== PLS1 – Plastin-1, Homo sapiens (entries 1 to 232 of 698) ==

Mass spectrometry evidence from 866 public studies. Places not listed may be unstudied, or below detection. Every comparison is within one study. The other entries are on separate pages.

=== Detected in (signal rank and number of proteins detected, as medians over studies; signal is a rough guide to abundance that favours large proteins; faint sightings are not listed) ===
- jejunal enterocytes [rank 78 of 6200 (1 study)]
- intestinal epithelial cell monolayers [rank 76 of 5500 (1 study)]
- colon goblet cells [rank 94 of 6800 (1 study)]
- intestinal organoid monolayers (Homo sapiens with microbial community) [rank 100 of 6300 (1 study)]
- ileum [rank 88 of 3500 (1 study)]
- jejunal mucosa [rank 130 of 6400 (1 study)]
- ileal surface epithelium [rank 54 of 1100 (1 study)]
- air-liquid interface bronchial epithelial cultures (Homo sapiens with Rhinovirus C) [rank 90 of 1900 (1 study)]
- NUGC cells [rank 120 of 2200 (1 study)]
- enteroids [rank 210 of 6300 (1 study)]
- colon organoids [rank 170 of 3300 (3 studies, 140 to 260)]
- transplanted colon organoids [rank 200 of 4700 (1 study)]
- terminal ileum [rank 120 of 1500 (1 study)]
- GP2d cells [rank 260 of 6200 (1 study)]
- KM12L4a cells [rank 260 of 5600 (1 study)]
- MUTZ-3 cells [rank 220 of 4200 (1 study)]
- pancreatic cancer cell lines [rank 210 of 3500 (1 study)]
- small intestine epithelium [rank 110 of 890 (1 study)]
- Calu-3 cells (Homo sapiens with Severe acute respiratory syndrome coronavirus 2) [rank 320 of 7400 (4 studies, 250 to 980)]
- SW1463 cells [rank 360 of 8600 (1 study)]
- colon mucosa [rank 250 of 3700 (4 studies, 210 to 500)]
- mammary epithelial and breast cancer cell lines [rank 280 of 4300 (1 study)]
- LS1034 cells [rank 390 of 7900 (1 study)]
- oocytes [rank 200 of 1900 (1 study)]
- SNU-C5 cells (Homo sapiens with Escherichia coli) [rank 480 of 9100 (1 study)]
- A549-hACE2 cells [rank 430 of 6700 (1 study)]
- OE19 cells [rank 300 of 3200 (1 study)]
- KM12SM cells [rank 430 of 6700 (1 study)]
- SNU-C5 cells [rank 480 of 8000 (1 study)]
- HCCLM3 cells [rank 420 of 5800 (1 study)]
- A549-hACE2 cells (Homo sapiens with Severe acute respiratory syndrome coronavirus 2) [rank 470 of 6700 (1 study)]
- CD4+ CAR-T cells [rank 420 of 5100 (1 study)]
- germinal vesicle oocytes [rank 500 of 6000 (1 study)]
- KM12C cells [rank 540 of 6800 (1 study)]
- 3D intestinal model [rank 220 of 1100 (1 study)]
- LS180 cells [rank 690 of 11000 (1 study)]
- CFPAC-1 cells [rank 310 of 2200 (2 studies, 290 to 330)]
- aortic valve [rank 420 of 3800 (1 study)]
- colorectal cancer organoids [rank 470 of 4600 (4 studies, 330 to 750)]
- jejunal enteroids [rank 570 of 6700 (1 study)]
- 2-cell embryo [rank 570 of 6100 (1 study)]
- KM12 cells [rank 550 of 5500 (2 studies, 420 to 680)]
- HPAF-II cells [rank 460 of 3800 (2 studies, 380 to 540)]
- trophoblast stem cells [rank 540 of 5200 (2 studies, 320 to 760)]
- jejunum [rank 100 of 160 (1 study)]
- A549 cells (Homo sapiens with Simian adenovirus Y25 with Severe acute respiratory syndrome coronavirus 2) [rank 620 of 6400 (1 study)]
- HEK293T cells (Homo sapiens with Severe acute respiratory syndrome coronavirus 2) [rank 590 of 5200 (1 study)]
- AsPC-1 cells [rank 520 of 4000 (3 studies, 480 to 700)]
- 3D intestinal model (Homo sapiens with Entamoeba histolytica) [rank 290 of 1200 (1 study)]
- kidney tubulointerstitium [rank 700 of 6800 (1 study)]
- TT cells [rank 780 of 8100 (1 study)]
- low-grade serous ovarian cancer cells [rank 510 of 3400 (1 study)]
- BT12 cells [rank 430 of 2400 (1 study)]
- anus [rank 460 of 2600 (1 study)]
- ovarian clear cell carcinoma cells [rank 700 of 6100 (1 study)]
- gastric cancer cell lines [rank 780 of 7500 (1 study)]
- NUGC-4 cells [rank 440 of 2300 (1 study)]
- colorectal tumor [rank 580 of 4000 (5 studies, 360 to 770)]
- patient-derived tumoroids [rank 760 of 6600 (1 study)]
- MCF7 and T47D cells [rank 810 of 7400 (1 study)]
- blood serum [rank 350 of 1300 (1 study)]
- iPSC-derived macrophages [rank 700 of 5300 (3 studies, 360 to 1900)]
- tear fluid [rank 530 of 2700 (6 studies, 290 to 900)]
- T cells [rank 710 of 4800 (4 studies, 210 to 1000)]
- distal colon [rank 410 of 1600 (1 study)]
- pancreatic tumor epithelium [rank 590 of 3200 (1 study)]
- MKN cells [rank 490 of 2200 (1 study)]
- tonsil [rank 490 of 2200 (1 study)]
- cultured breast cell line [rank 880 of 6900 (1 study)]
- NCM460 cells [rank 390 of 1300 (1 study)]
- colorectal adenoma [rank 790 of 5200 (2 studies, 740 to 840)]
- Calu-3 cells [rank 940 of 7400 (2 studies, 320 to 1600)]
- renal proximal tubular epithelial cells (Homo sapiens with BK polyomavirus) [rank 950 of 7500 (1 study)]
- NCI-H1568 cells [rank 930 of 7200 (1 study)]
- COR-L24 cells [rank 1000 of 8500 (1 study)]
- renal proximal tubular epithelial cells [rank 970 of 7500 (1 study)]
- proximal colon [rank 450 of 1600 (1 study)]
- colon [rank 750 of 4300 (9 studies, middle half 420 to 780)]
- ABC-1 cells [rank 660 of 3300 (1 study)]
- pancreatic stroma [rank 860 of 5300 (1 study)]
- ascending colon [rank 560 of 2300 (1 study)]
- NALM-6 cells [rank 1100 of 8100 (1 study)]
- intestine [rank 580 of 2400 (2 studies, 260 to 910)]
- H441 cells [rank 1000 of 7600 (3 studies, 920 to 1900)]
- BT-20 cells [rank 990 of 6000 (2 studies, 690 to 1300)]
- BeWo b30 cells [rank 810 of 4000 (1 study)]
- blood neutrophils [rank 820 of 4000 (7 studies, 310 to 2300)]
- A549 cells (Homo sapiens with Severe acute respiratory syndrome coronavirus 2) [rank 830 of 4100 (4 studies, 580 to 1100)]
- Panc-1 cells [rank 1000 of 5900 (7 studies, 880 to 1600)]
- aortic endothelial cells [rank 1200 of 8600 (1 study)]
- gingival crevicular fluid [rank 390 of 880 (1 study)]
- SUIT-2.028 cells [rank 550 of 1700 (1 study)]
- duodenum [rank 480 of 1300 (2 studies, 310 to 660)]
- liver metastasis [rank 1100 of 7000 (1 study)]
- LS174T cells [rank 920 of 4700 (2 studies, 600 to 1200)]
- iPSC-derived retinal pigment epithelium [rank 1200 of 7600 (1 study)]
- Panc 10.05 cells [rank 1000 of 5500 (1 study)]
- UMRC-2 cells [rank 660 of 2400 (1 study)]
- MKN45 cells [rank 670 of 2400 (1 study)]
- hCMEC/D3 cells [rank 1000 of 5500 (2 studies, 270 to 1700)]
- Huh1 cells [rank 1000 of 5900 (2 studies, 460 to 1600)]
- HaCaT cells (Homo sapiens with Human alphaherpesvirus 1) [rank 1000 of 5800 (1 study)]
- LM2 cells [rank 1200 of 7400 (1 study)]
- pancreatic cancer cells [rank 1100 of 6300 (1 study)]
- brain endothelial cells [rank 1300 of 8500 (1 study)]
- appendix [rank 620 of 2000 (1 study)]
- SW620 cells [rank 990 of 5000 (6 studies, 780 to 1400)]
- thyroid [rank 660 of 2200 (1 study)]
- OE33 cells [rank 960 of 4600 (2 studies, 730 to 1200)]
- pancreatic β-like cell spheroids [rank 690 of 2400 (1 study)]
- kidney cortex [rank 970 of 4600 (2 studies, 800 to 1100)]
- SW480 and SW620 cells [rank 870 of 3700 (1 study)]
- SW1990 cells [rank 1200 of 7000 (1 study)]
- ocular surface [rank 580 of 1600 (1 study)]
- SiHa cells [rank 560 of 1400 (1 study)]
- honeycomb cyst airway [rank 880 of 3500 (1 study)]
- PSN1 cells [rank 1400 of 8900 (1 study)]
- A549 cells [rank 1200 of 6300 (28 studies, middle half 1000 to 1600)]
- T47D cells [rank 980 of 4300 (8 studies, middle half 870 to 1100)]
- MM.1S cells [rank 1200 of 6800 (3 studies, 200 to 5600)]
- CHLA-266 cells [rank 790 of 2700 (1 study)]
- HUVEC-CS cells [rank 1200 of 5900 (1 study)]
- vertebra [rank 1100 of 5700 (1 study)]
- nasal epithelium ALI culture [rank 1000 of 4300 (1 study)]
- exocrine pancreas parenchyma [rank 1200 of 5900 (1 study)]
- A549 cells (Homo sapiens with Influenza A virus) [rank 1300 of 7100 (4 studies, 1200 to 2300)]
- giant cell tumor of bone cells [rank 1300 of 7000 (1 study)]
- HT-29 cells [rank 1300 of 7100 (6 studies, 670 to 2300)]
- parietal cortex [rank 930 of 3700 (1 study)]
- bile duct [rank 1000 of 4600 (1 study)]
- RERF-LC-KJ cells [rank 880 of 3300 (1 study)]
- carotid atherosclerotic plaque [rank 1000 of 4400 (1 study)]
- KYSE-270 cells [rank 1400 of 8300 (1 study)]
- nasal mucosa [rank 990 of 4000 (1 study)]
- DU145 cells [rank 1200 of 6200 (2 studies, 1200 to 1300)]
- bronchoalveolar lavage fluid [rank 710 of 2000 (3 studies, 660 to 2400)]
- nasal epithelium ALI culture (Homo sapiens with Severe acute respiratory syndrome coronavirus 2) [rank 1000 of 4300 (1 study)]
- HCC1937 cells [rank 1000 of 4100 (1 study)]
- SW480 cells [rank 1300 of 6500 (9 studies, middle half 1200 to 1900)]
- IGROV1 cells [rank 1200 of 5200 (1 study)]
- LPS141 cells [rank 1300 of 6600 (1 study)]
- Ishikawa cells [rank 1200 of 5400 (2 studies, 1100 to 1300)]
- SKOV3-IP1 cells [rank 1300 of 6300 (1 study)]
- SUIT-2 cells [rank 790 of 2300 (2 studies, 740 to 850)]
- HCT116 cells [rank 1200 of 5300 (33 studies, middle half 1000 to 1400)]
- stool microbiome (microbial community with Homo sapiens) [rank 440 of 720 (1 study)]
- blood outgrowth endothelial cells [rank 1500 of 8300 (1 study)]
- MCF7-TR cells [rank 600 of 1300 (1 study)]
- cardiac endothelial cells [rank 1500 of 8400 (1 study)]
- blood plasma [rank 440 of 670 (1 study)]
- skull [rank 1200 of 5100 (1 study)]
- HEL92.1.7 cells [rank 1300 of 5800 (1 study)]
- SU.86.86 cells [rank 1500 of 7900 (1 study)]
- HCC827 cells [rank 1200 of 4500 (2 studies, 270 to 2000)]
- esophagus [rank 1300 of 5800 (3 studies, 1300 to 1800)]
- EBC-1 cells [rank 1200 of 5000 (2 studies, 1100 to 1300)]
- NCI-H660 cells [rank 1700 of 9500 (1 study)]
- placenta [rank 880 of 2500 (1 study)]
- MDA-MB-468 cells [rank 1300 of 5600 (5 studies, 810 to 1800)]
- kidney [rank 930 of 2800 (8 studies, middle half 730 to 1100)]
- HPAC cells [rank 860 of 2400 (3 studies, 660 to 970)]
- NCI-H1975 cells [rank 1300 of 5500 (2 studies, 1000 to 1700)]
- osteosarcoma cells [rank 1500 of 7100 (1 study)]
- DLD-1 cells [rank 1100 of 3800 (9 studies, middle half 1000 to 1300)]
- placenta barrier model [rank 1500 of 7000 (1 study)]
- RPMI-8226 cells [rank 1200 of 4500 (2 studies, 560 to 1900)]
- A549 cells (Homo sapiens with Influenza B virus) [rank 1300 of 5300 (1 study)]
- PL-21 cells [rank 1400 of 5700 (1 study)]
- Capan-2 cells [rank 910 of 2400 (3 studies, 600 to 1000)]
- low-grade serous ovarian carcinoma cell lines [rank 1400 of 5500 (1 study)]
- seminal vesicle [rank 790 of 1800 (1 study)]
- kidney endothelial cells [rank 1700 of 8500 (1 study)]
- pelvis [rank 1400 of 5400 (1 study)]
- pancreatic tumor [rank 1300 of 5100 (4 studies, 900 to 2000)]
- Caki-2 cells [rank 1100 of 3300 (1 study)]
- colon cancer cells [rank 1500 of 6100 (1 study)]
- upper respiratory tract swabs (Homo sapiens with Severe acute respiratory syndrome coronavirus 2) [rank 660 of 1200 (1 study)]
- A431 cells [rank 1500 of 6200 (4 studies, 990 to 2300)]
- AGS cells [rank 1400 of 5300 (3 studies, 1000 to 1400)]
- VCaP cells [rank 1600 of 7100 (1 study)]
- pancreatic stellate cells [rank 1200 of 4200 (1 study)]
- Caco-2 cells (Homo sapiens with Severe acute respiratory syndrome coronavirus 2) [rank 1400 of 5100 (4 studies, 760 to 1600)]
- Caco-2 cells [rank 1300 of 4900 (6 studies, 430 to 1700)]
- HFFF-TERT fibroblasts (Homo sapiens with Human betaherpesvirus 5) [rank 1700 of 7800 (1 study)]
- EGI-1 cells [rank 1500 of 5800 (1 study)]
- pancreatic duct-like organoids [rank 1400 of 5200 (2 studies, 950 to 1900)]
- KBM-7 cells [rank 1700 of 7500 (1 study)]
- NCI-H292 cells [rank 1500 of 6000 (1 study)]
- lung endothelial cells [rank 1800 of 8500 (1 study)]
- HCT-15 cells [rank 1500 of 5900 (2 studies, 820 to 2200)]
- prostate cancer cells [rank 1700 of 7100 (3 studies, 810 to 3900)]
- ARPE-19 cells [rank 1600 of 6600 (2 studies, 680 to 2500)]
- Hep3B2.1-7 cells [rank 1600 of 6600 (1 study)]
- SQ20B cells [rank 1100 of 3200 (1 study)]
- liver endothelial cells [rank 1800 of 8400 (1 study)]
- saliva [rank 650 of 1000 (1 study)]
- lung [rank 1400 of 4700 (7 studies, 500 to 3000)]
- K029A cells [rank 1600 of 6300 (1 study)]
- OVCAR-8 cells [rank 1600 of 6000 (3 studies, 1500 to 3200)]
- cancer cell lines [rank 1700 of 6900 (2 studies, 730 to 2700)]
- lung airway cells [rank 800 of 1500 (1 study)]
- luminal progenitor cells [rank 1600 of 5800 (1 study)]
- PC-3 cells [rank 1700 of 6400 (9 studies, middle half 1700 to 2100)]
- ChiPS4 cells [rank 1300 of 3900 (1 study)]
- pancreatic islets [rank 1400 of 4700 (3 studies, 1200 to 2100)]
- amniotic fluid [rank 890 of 1800 (1 study)]
- A549-ACE2 cells [rank 1600 of 5700 (3 studies, 900 to 1700)]
- MCF-7 cells [rank 1500 of 4600 (30 studies, middle half 1300 to 1800)]
- metastatic pancreatic ductal adenocarcinoma tumor [rank 1800 of 7000 (1 study)]
- SW1710 cells [rank 1100 of 2500 (1 study)]
- KARPAS-45 cells [rank 1300 of 3400 (1 study)]
- VL-17A cells [rank 1700 of 6100 (1 study)]
- liver spheroids [rank 1700 of 5900 (1 study)]
- A549-ACE2 cells (Homo sapiens with Severe acute respiratory syndrome-related coronavirus) [rank 1700 of 5700 (1 study)]
- JHOC-5 cells [rank 1800 of 6900 (2 studies, 850 to 2800)]
- BT-474 cells [rank 1700 of 5800 (4 studies, 1200 to 3500)]
- blastocyst [rank 1700 of 5800 (1 study)]
- RT-112 cells [rank 1100 of 2600 (2 studies, 870 to 1400)]
- GAMG cells [rank 1800 of 7000 (2 studies, 1600 to 2100)]
- cervical squamous cell carcinoma cells [rank 1800 of 6300 (1 study)]
- Flp-In 293 cells [rank 1900 of 7700 (1 study)]
- A549 cells (Homo sapiens with Human adenovirus C serotype 5) [rank 1700 of 5600 (1 study)]
- ACHN cells [rank 1300 of 3400 (1 study)]
- QBI-293 cells [rank 1900 of 7000 (1 study)]
- monocyte-derived macrophages [rank 1800 of 6300 (2 studies, 640 to 2900)]
- primary hepatocytes [rank 1600 of 4900 (3 studies, 1000 to 1800)]
- NCI-H2030 cells [rank 1700 of 5600 (2 studies, 1600 to 1800)]
- A549-ACE2 cells (Homo sapiens with Severe acute respiratory syndrome coronavirus 2) [rank 1700 of 5700 (3 studies, 910 to 1700)]
- H292 cells [rank 930 of 1700 (1 study)]
- LNCaP AI cells [rank 1900 of 6700 (1 study)]
- MDA-MB-231-LM2 cells [rank 1700 of 5600 (1 study)]
- decidua [rank 1000 of 1900 (1 study)]